Title: Pseudomonas aeruginosa PA3919, PIN domain-containing protein

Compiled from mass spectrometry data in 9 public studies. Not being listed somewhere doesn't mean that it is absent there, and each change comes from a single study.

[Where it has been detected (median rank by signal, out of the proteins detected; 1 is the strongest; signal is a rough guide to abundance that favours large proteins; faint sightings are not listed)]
- cultured cells (Pseudomonas aeruginosa with Pseudomonas phage WCHPA-P1) | no. 1200 of 3400 (1 study)
- cultured cells | no. 1300 of 3300 (7 studies, 570 to 1800)
- cultured cells (Pseudomonas aeruginosa with Pseudomonas phage phiKZ) | no. 1900 of 3300 (1 study)

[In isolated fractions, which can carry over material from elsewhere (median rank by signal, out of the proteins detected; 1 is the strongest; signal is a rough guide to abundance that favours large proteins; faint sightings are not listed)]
- cultured cells, extracellular vesicles | no. 300 of 1800 (1 study)